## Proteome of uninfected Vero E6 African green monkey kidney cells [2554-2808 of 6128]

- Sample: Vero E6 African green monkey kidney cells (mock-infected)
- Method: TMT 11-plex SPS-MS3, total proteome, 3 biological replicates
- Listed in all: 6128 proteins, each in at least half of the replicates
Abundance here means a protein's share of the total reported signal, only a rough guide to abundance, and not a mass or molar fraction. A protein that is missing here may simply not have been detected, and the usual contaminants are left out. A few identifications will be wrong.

| rank | gene | protein name | abundance (ppm) |
| --- | --- | --- | --- |
| 2554 | OPTN | Optineurin | 140 |
| 2555 | EEFSEC | Eukaryotic elongation factor, selenocysteine-tRNA specific | 140 |
| 2556 | ALAS1 | 5-aminolevulinate synthase | 140 |
| 2557 | VAPB | VAMP associated protein B and C | 140 |
| 2558 | GSTZ1 | Glutathione S-transferase zeta 1 | 140 |
| 2559 | YWHAQ | Tyrosine 3-monooxygenase/tryptophan 5-monooxygenase activation protein theta | 140 |
| 2560 | HLA-F | Major histocompatibility complex, class I, F | 140 |
| 2561 | TIMM10B | zf-Tim10_DDP domain-containing protein | 140 |
| 2562 | A0A0D9RZR2 | CID domain-containing protein | 140 |
| 2563 | XRCC1 | X-ray repair cross complementing 1 | 140 |
| 2564 | WDR43 | WD repeat domain 43 | 140 |
| 2565 | FOXP1 | Fork-head domain-containing protein | 140 |
| 2566 | DNAAF5 | Dynein axonemal assembly factor 5 | 140 |
| 2567 | HSPBP1 | HSPA (Hsp70) binding protein 1 | 140 |
| 2568 | DNAJC5 | J domain-containing protein | 140 |
| 2569 | DECR2 | 2,4-dienoyl-CoA reductase 2 | 140 |
| 2570 | NCEH1 | Neutral cholesterol ester hydrolase 1 | 140 |
| 2571 | SFXN3 | Sidoreflexin | 140 |
| 2572 | GIPC1 | GIPC PDZ domain containing family member 1 | 140 |
| 2573 | A0A0D9QY97 | DNA primase | 140 |
| 2574 | IFI35 | Interferon induced protein 35 | 140 |
| 2575 | IWS1 | Interacts with SUPT6H, CTD assembly factor 1 | 140 |
| 2576 | DDX39A | DExD-box helicase 39A | 140 |
| 2577 | NUDCD2 | NudC domain containing 2 | 140 |
| 2578 | HNRNPH3 | Heterogeneous nuclear ribonucleoprotein H3 | 140 |
| 2579 | DICER1 | Dicer 1, ribonuclease III | 140 |
| 2580 | CDV3 | CDV3 homolog | 140 |
| 2581 | DNAJC17 | DnaJ heat shock protein family (Hsp40) member C17 | 140 |
| 2582 | GPX8 | Glutathione peroxidase | 140 |
| 2583 | ADAM9 | ADAM metallopeptidase domain 9 | 140 |
| 2584 | TRAPPC8 | Trafficking protein particle complex 8 | 140 |
| 2585 | ASAP1 | ArfGAP with SH3 domain, ankyrin repeat and PH domain 1 | 140 |
| 2586 | NRP1 | Neuropilin | 140 |
| 2587 | GMPPA | GDP-mannose pyrophosphorylase A | 140 |
| 2588 | PTPRA | Protein tyrosine phosphatase receptor type A | 140 |
| 2589 | SVIP | Small VCP interacting protein | 140 |
| 2590 | TRUB1 | TruB pseudouridine synthase family member 1 | 140 |
| 2591 | CAMSAP1 | Calmodulin regulated spectrin associated protein 1 | 140 |
| 2592 | RAB3D | RAB3D, member RAS oncogene family | 140 |
| 2593 | NBAS | Neuroblastoma amplified sequence | 140 |
| 2594 | UBXN7 | UBX domain protein 7 | 140 |
| 2595 | TACC1 | Transforming acidic coiled-coil containing protein 1 | 140 |
| 2596 | BCAP29 | B cell receptor associated protein 29 | 140 |
| 2597 | PDLIM7 | PDZ and LIM domain 7 | 140 |
| 2598 | SGPL1 | Sphingosine-1-phosphate lyase 1 | 140 |
| 2599 | SEC61B | Protein transport protein Sec61 subunit beta | 140 |
| 2600 | UBE4A | Ubiquitination factor E4A | 140 |
| 2601 | ALDH4A1 | Multifunctional fusion protein | 140 |
| 2602 | GRSF1 | G-rich RNA sequence binding factor 1 | 140 |
| 2603 | TIMM8B | Translocase of inner mitochondrial membrane 8 homolog B | 140 |
| 2604 | ADGRG1 | Adhesion G protein-coupled receptor G1 | 140 |
| 2605 | C1orf35 | Chromosome 1 open reading frame 35 | 140 |
| 2606 | SEMA7A | Semaphorin 7A (John Milton Hagen blood group) | 140 |
| 2607 | VPS52 | VPS52 subunit of GARP complex | 140 |
| 2608 | PHIP | Pleckstrin homology domain interacting protein | 140 |
| 2609 | SPG21 | SPG21 abhydrolase domain containing, maspardin | 140 |
| 2610 | ZNF622 | Zinc finger protein 622 | 140 |
| 2611 | ARIH2 | RBR-type E3 ubiquitin transferase | 140 |
| 2612 | COX8A | Cytochrome c oxidase subunit 8A | 140 |
| 2613 | PMM2 | Phosphomannomutase | 140 |
| 2614 | MARK2 | Non-specific serine/threonine protein kinase | 140 |
| 2615 | EML1 | EMAP like 1 | 140 |
| 2616 | TRMT11 | tRNA methyltransferase 11 homolog | 140 |
| 2617 | DAB2 | DAB adaptor protein 2 | 140 |
| 2618 | TKFC | Triokinase and FMN cyclase | 140 |
| 2619 | ANO10 | Anoctamin | 140 |
| 2620 | RPS6KA1 | Ribosomal protein S6 kinase | 140 |
| 2621 | STOM | Stomatin | 140 |
| 2622 | SPTLC3 | Serine palmitoyltransferase long chain base subunit 3 | 140 |
| 2623 | RPLP1 | Ribosomal protein lateral stalk subunit P1 | 140 |
| 2624 | UNK | Unk zinc finger | 140 |
| 2625 | A0A0D9SC11 | TATA-box binding protein associated factor 9 | 140 |
| 2626 | ZMIZ1 | Zinc finger MIZ-type containing 1 | 140 |
| 2627 | CAPG | Capping actin protein, gelsolin like | 140 |
| 2628 | AGK | Acylglycerol kinase | 140 |
| 2629 | VPS53 | VPS53 subunit of GARP complex | 140 |
| 2630 | A0A0D9SDP0 | EF-hand domain-containing protein | 140 |
| 2631 | TOM1L2 | Target of myb1 like 2 membrane trafficking protein | 140 |
| 2632 | SERPINB6 | Serpin family B member 6 | 140 |
| 2633 | IFI16 | Interferon gamma inducible protein 16 | 140 |
| 2634 | RMDN3 | Regulator of microtubule dynamics 3 | 140 |
| 2635 | STARD13 | StAR related lipid transfer domain containing 13 | 140 |
| 2636 | MRPL10 | Mitochondrial ribosomal protein L10 | 140 |
| 2637 | TCTEX1D2 | Tctex1 domain containing 2 | 140 |
| 2638 | LGALS3BP | Galectin 3 binding protein | 140 |
| 2639 | AGRN | Agrin | 140 |
| 2640 | AMPD2 | AMP deaminase | 140 |
| 2641 | GNPDA2 | Glucosamine-6-phosphate isomerase | 140 |
| 2642 | GRWD1 | Glutamate rich WD repeat containing 1 | 140 |
| 2643 | LRRN4CL | LRRN4 C-terminal like | 140 |
| 2644 | PROX1 | Prospero homeobox 1 | 140 |
| 2645 | SURF2 | Surfeit 2 | 140 |
| 2646 | TIA1 | TIA1 cytotoxic granule associated RNA binding protein | 140 |
| 2647 | CDK6 | Cyclin dependent kinase 6 | 140 |
| 2648 | MACROD1 | Mono-ADP ribosylhydrolase 1 | 140 |
| 2649 | SDF2 | Stromal cell derived factor 2 | 140 |
| 2650 | VASP | Vasodilator stimulated phosphoprotein | 140 |
| 2651 | NXF1 | Nuclear RNA export factor 1 | 130 |
| 2652 | A0A0D9RNN8 | Uncharacterized protein | 130 |
| 2653 | PIGS | Phosphatidylinositol glycan anchor biosynthesis class S | 130 |
| 2654 | PCYOX1 | Prenylcysteine oxidase 1 | 130 |
| 2655 | INPP5F | Inositol polyphosphate-5-phosphatase F | 130 |
| 2656 | UBLCP1 | Ubiquitin like domain containing CTD phosphatase 1 | 130 |
| 2657 | COL7A1 | Collagen type VII alpha 1 chain | 130 |
| 2658 | RPS14 | Ribosomal protein S14 | 130 |
| 2659 | IRGQ | Immunity related GTPase Q | 130 |
| 2660 | RPL22L1 | Ribosomal protein L22 like 1 | 130 |
| 2661 | CLASP1 | Cytoplasmic linker associated protein 1 | 130 |
| 2662 | AFTPH | Aftiphilin | 130 |
| 2663 | CMC4 | C-X9-C motif containing 4 | 130 |
| 2664 | NARS2 | Asparaginyl-tRNA synthetase 2, mitochondrial | 130 |
| 2665 | TRIO | Trio Rho guanine nucleotide exchange factor | 130 |
| 2666 | UBE2E1 | Ubiquitin conjugating enzyme E2 E1 | 130 |
| 2667 | OSTF1 | Osteoclast stimulating factor 1 | 130 |
| 2668 | EIF3J | Eukaryotic translation initiation factor 3 subunit J | 130 |
| 2669 | ADPRHL2 | ADP-ribosylhydrolase like 2 | 130 |
| 2670 | CMPK1 | UMP-CMP kinase | 130 |
| 2671 | DCTN5 | Dynactin subunit 5 | 130 |
| 2672 | TOR1AIP2 | Torsin 1A interacting protein 2 | 130 |
| 2673 | COMTD1 | Catechol-O-methyltransferase domain containing 1 | 130 |
| 2674 | CNOT9 | CCR4-NOT transcription complex subunit 9 | 130 |
| 2675 | ITGA2 | Integrin subunit alpha 2 | 130 |
| 2676 | IVNS1ABP | Influenza virus NS1A binding protein | 130 |
| 2677 | CBX8 | Chromobox 8 | 130 |
| 2678 | A0A0D9QUP3 | Nudix hydrolase domain-containing protein | 130 |
| 2679 | MAPT | Microtubule-associated protein | 130 |
| 2680 | CAT | Catalase | 130 |
| 2681 | PSME3 | Proteasome activator subunit 3 | 130 |
| 2682 | PSMB6 | Proteasome subunit beta | 130 |
| 2683 | UBE4B | Ubiquitination factor E4B | 130 |
| 2684 | DLST | Dihydrolipoamide S-succinyltransferase | 130 |
| 2685 | SARS2 | AA_TRNA_LIGASE_II domain-containing protein | 130 |
| 2686 | ITPA | Inosine triphosphate pyrophosphatase | 130 |
| 2687 | SUGP1 | SURP and G-patch domain containing 1 | 130 |
| 2688 | NDUFA8 | NADH dehydrogenase [ubiquinone] 1 alpha subcomplex subunit 8 | 130 |
| 2689 | PKN1 | Protein kinase N1 | 130 |
| 2690 | METTL7A | Methyltransferase like 7A | 130 |
| 2691 | QSER1 | Glutamine and serine rich 1 | 130 |
| 2692 | WTAP | WT1 associated protein | 130 |
| 2693 | UGGT2 | UDP-glucose glycoprotein glucosyltransferase 2 | 130 |
| 2694 | RHOA | Ras homolog family member A | 130 |
| 2695 | A0A0D9S9M0 | Actin, cytoplasmic 1 | 130 |
| 2696 | PDRG1 | P53 and DNA damage regulated 1 | 130 |
| 2697 | RABGGTB | Geranylgeranyl transferase type-2 subunit beta | 130 |
| 2698 | LTV1 | LTV1 ribosome biogenesis factor | 130 |
| 2699 | DDX24 | DEAD-box helicase 24 | 130 |
| 2700 | DDRGK1 | DDRGK domain containing 1 | 130 |
| 2701 | OGFR | Opioid growth factor receptor | 130 |
| 2702 | AKAP8L | A-kinase anchoring protein 8 like | 130 |
| 2703 | DSG2 | Desmoglein 2 | 130 |
| 2704 | EXOSC9 | Exosome component 9 | 130 |
| 2705 | A0A0D9RZ66 | Protein kinase domain-containing protein | 130 |
| 2706 | CHID1 | Chitinase domain containing 1 | 130 |
| 2707 | DDX18 | RNA helicase | 130 |
| 2708 | SORBS1 | Sorbin and SH3 domain containing 1 | 130 |
| 2709 | TBC1D5 | TBC1 domain family member 5 | 130 |
| 2710 | MB21D2 | Mab-21 domain containing 2 | 130 |
| 2711 | IRF2BP2 | Interferon regulatory factor 2 binding protein 2 | 130 |
| 2712 | DHCR7 | 7-dehydrocholesterol reductase | 130 |
| 2713 | PBLD | Phenazine biosynthesis like protein domain containing | 130 |
| 2714 | GPT2 | Glutamic--pyruvic transaminase 2 | 130 |
| 2715 | UBN2 | Ubinuclein 2 | 130 |
| 2716 | C1QBP | Complement C1q binding protein | 130 |
| 2717 | LETM1 | Leucine zipper and EF-hand containing transmembrane protein 1 | 130 |
| 2718 | MTX1 | Metaxin 1 | 130 |
| 2719 | A0A0D9RJT5 | Nudix hydrolase domain-containing protein | 130 |
| 2720 | PDCL | Phosducin like | 130 |
| 2721 | H2AFY2 | Core histone macro-H2A | 130 |
| 2722 | ARFGAP2 | ADP ribosylation factor GTPase activating protein 2 | 130 |
| 2723 | CPNE1 | Copine 1 | 130 |
| 2724 | SEC14L2 | SEC14 like lipid binding 2 | 130 |
| 2725 | SLIRP | SRA stem-loop interacting RNA binding protein | 130 |
| 2726 | XPO4 | Exportin 4 | 130 |
| 2727 | CCDC6 | Coiled-coil domain containing 6 | 130 |
| 2728 | KIAA1143 | KIAA1143 | 130 |
| 2729 | PPAT | Amidophosphoribosyltransferase | 130 |
| 2730 | PRKACB | Protein kinase cAMP-activated catalytic subunit beta | 130 |
| 2731 | PSMA4 | Proteasome subunit alpha type | 130 |
| 2732 | CDC16 | Cell division cycle 16 | 130 |
| 2733 | STAU1 | Staufen double-stranded RNA binding protein 1 | 130 |
| 2734 | DPCD | Deleted in primary ciliary dyskinesia homolog (mouse) | 130 |
| 2735 | IGF2 | Insulin like growth factor 2 | 130 |
| 2736 | SNF8 | Vacuolar-sorting protein SNF8 | 130 |
| 2737 | PRXL2A | Peroxiredoxin like 2A | 130 |
| 2738 | WASF2 | WASP family member 2 | 130 |
| 2739 | A0A0D9REZ6 | glutathione transferase | 130 |
| 2740 | SLFN5 | Schlafen family member 5 | 130 |
| 2741 | SLU7 | SLU7 homolog, splicing factor | 130 |
| 2742 | THTPA | Thiamine-triphosphatase | 130 |
| 2743 | CCDC88A | Coiled-coil domain containing 88A | 130 |
| 2744 | SEC22B | SEC22 homolog B, vesicle trafficking protein (gene/pseudogene) | 130 |
| 2745 | TMEM102 | Transmembrane protein 102 | 130 |
| 2746 | NDUFB9 | NADH:ubiquinone oxidoreductase subunit B9 | 130 |
| 2747 | CHAC2 | Gamma-glutamylcyclotransferase | 130 |
| 2748 | BAZ1A | Bromodomain adjacent to zinc finger domain 1A | 130 |
| 2749 | A0A0D9RTP6 | Splicing regulatory glutamine/lysine-rich protein 1 | 130 |
| 2750 | ATPAF1 | ATP synthase mitochondrial F1 complex assembly factor 1 | 130 |
| 2751 | CERT1 | Ceramide transporter 1 | 130 |
| 2752 | PPP1R21 | Protein phosphatase 1 regulatory subunit 21 | 130 |
| 2753 | A0A0D9QXA0 | Protein SDA1 | 130 |
| 2754 | ABCB8 | ATP binding cassette subfamily B member 8 | 130 |
| 2755 | ACTL6A | Actin like 6A | 130 |
| 2756 | AAK1 | AP2 associated kinase 1 | 130 |
| 2757 | ARAF | A-Raf proto-oncogene, serine/threonine kinase | 130 |
| 2758 | NDUFA5 | NADH:ubiquinone oxidoreductase subunit A5 | 130 |
| 2759 | ARL1 | ADP ribosylation factor like GTPase 1 | 130 |
| 2760 | DHPS | Deoxyhypusine synthase | 130 |
| 2761 | YME1L1 | YME1 like 1 ATPase | 130 |
| 2762 | HMOX1 | Heme oxygenase 1 | 130 |
| 2763 | SRSF3 | Serine and arginine rich splicing factor 3 | 130 |
| 2764 | SHTN1 | Shootin 1 | 130 |
| 2765 | RPS29 | Small ribosomal subunit protein uS14 | 130 |
| 2766 | STAT5B | Signal transducer and activator of transcription | 130 |
| 2767 | NDUFS3 | NADH:ubiquinone oxidoreductase core subunit S3 | 130 |
| 2768 | FIS1 | Mitochondrial fission 1 protein | 130 |
| 2769 | PPP2R1B | Protein phosphatase 2 scaffold subunit Abeta | 130 |
| 2770 | NFIC | Nuclear factor 1 | 130 |
| 2771 | MFN2 | Mitofusin 2 | 130 |
| 2772 | LDLR | Low density lipoprotein receptor | 130 |
| 2773 | UTP18 | UTP18 small subunit processome component | 130 |
| 2774 | A0A0D9SDT2 | ATP synthase peripheral stalk subunit OSCP, mitochondrial | 130 |
| 2775 | BPTF | Bromodomain PHD finger transcription factor | 130 |
| 2776 | TRIAP1 | TP53 regulated inhibitor of apoptosis 1 | 130 |
| 2777 | C7orf25 | Chromosome 7 open reading frame 25 | 130 |
| 2778 | DCUN1D5 | DCN1-like protein | 130 |
| 2779 | CLUH | Clustered mitochondria protein homolog | 130 |
| 2780 | PYCR2 | Pyrroline-5-carboxylate reductase | 130 |
| 2781 | ARL2BP | ADP ribosylation factor like GTPase 2 binding protein | 130 |
| 2782 | A0A0D9RAQ7 | MICOS complex subunit | 130 |
| 2783 | CLCC1 | Chloride channel CLIC-like protein 1 | 130 |
| 2784 | PPIL3 | Peptidyl-prolyl cis-trans isomerase | 130 |
| 2785 | RSC1A1 | Regulator of solute carriers 1 | 130 |
| 2786 | TRMT2A | tRNA methyltransferase 2 homolog A | 130 |
| 2787 | RNGTT | mRNA-capping enzyme | 130 |
| 2788 | HABP4 | Hyaluronan binding protein 4 | 130 |
| 2789 | MRPL13 | Mitochondrial ribosomal protein L13 | 130 |
| 2790 | NEK7 | NIMA related kinase 7 | 130 |
| 2791 | SAMHD1 | SAM and HD domain containing deoxynucleoside triphosphate triphosphohydrolase 1 | 130 |
| 2792 | CLTA | Clathrin light chain A | 130 |
| 2793 | SEC23A | Protein transport protein SEC23 | 130 |
| 2794 | WDR44 | WD repeat domain 44 | 130 |
| 2795 | SMAD3 | Mothers against decapentaplegic homolog | 130 |
| 2796 | PDCD10 | Programmed cell death 10 | 130 |
| 2797 | CFAP100 | Cilia and flagella associated protein 100 | 130 |
| 2798 | FNBP4 | Formin binding protein 4 | 130 |
| 2799 | TRMT61B | tRNA methyltransferase 61B | 130 |
| 2800 | CHMP2B | Charged multivesicular body protein 2B | 130 |
| 2801 | MPI | Mannose-6-phosphate isomerase | 130 |
| 2802 | NCDN | Neurochondrin | 130 |
| 2803 | RRAS | RAS related | 130 |
| 2804 | NDUFAF4 | NADH:ubiquinone oxidoreductase complex assembly factor 4 | 130 |
| 2805 | FAF2 | Fas associated factor family member 2 | 130 |
| 2806 | ALDH18A1 | Aldehyde dehydrogenase 18 family member A1 | 130 |
| 2807 | CD59 | UPAR/Ly6 domain-containing protein | 130 |
| 2808 | SLC25A4 | Solute carrier family 25 member 4 | 130 |